== Rattus norvegicus Adssl1 Adenylosuccinate synthetase isozyme 1 ==

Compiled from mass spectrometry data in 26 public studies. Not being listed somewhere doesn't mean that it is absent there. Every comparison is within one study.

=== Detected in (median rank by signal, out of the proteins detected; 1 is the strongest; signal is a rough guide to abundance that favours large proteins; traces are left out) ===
  plantaris muscle: no. 79 of 1100 (1 study)
  right ventricle: no. 200 of 5300 (1 study)
  left ventricle: no. 200 of 5400 (1 study)
  right atrium: no. 330 of 5700 (1 study)
  left atrium: no. 360 of 5600 (1 study)
  heart left ventricle: no. 350 of 3000 (4 studies, 300 to 440)
  heart: no. 320 of 2000 (5 studies, 260 to 460)
  cerebrospinal fluid: no. 260 of 990 (1 study)
  bronchoalveolar lavage fluid: no. 630 of 1100 (1 study)
  cardiomyocytes: no. 1200 of 4200 (2 studies, 1100 to 1300)
  liver: no. 1600 of 3900 (4 studies, 1400 to 1800)
  primitive heart tube: no. 2200 of 7100 (1 study)
  neurointermediate lobe of pituitary: no. 2500 of 7400 (2 studies, 2200 to 2700)
  frontal cortex: no. 3300 of 6700 (1 study)
  heart primordium: no. 3600 of 7200 (1 study)

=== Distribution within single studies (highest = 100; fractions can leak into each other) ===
  right ventricle 100, left ventricle 96, right atrium 36, left atrium 35

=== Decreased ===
  bile acid diet (1% w/w, 10 days) vs control diet — colonic epithelial cells isolated from male Wistar Munich rats — 1.5-fold (n=5)
  myocardial infarction vs sham operation, 15 days after operation — heart tissue of rats — 2.9-fold (n=3)
  15 days vs day of myocardial infarction, untreated — heart tissue of rats — 2.3-fold (n=3)
  pregnancy (day 18 of gestation) vs non-pregnant — liver of adult female Wistar rats — 1.7-fold (n=7)
  Tbx18 transduction vs GFP transduction — neonatal rat ventricular myocytes in culture — 1.6-fold (n=5)

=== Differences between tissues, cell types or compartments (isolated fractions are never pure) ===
  defect callus with scaffold vs contralateral bone, diabetic rats, 21 days — femoral bone tissue of rats — 1.7-fold higher (n=4)
  left atrium vs left ventricle — heart tissue of rats — 2.8-fold lower (n=3)
  right atrium vs right ventricle — heart tissue of rats — 2.8-fold lower (n=3)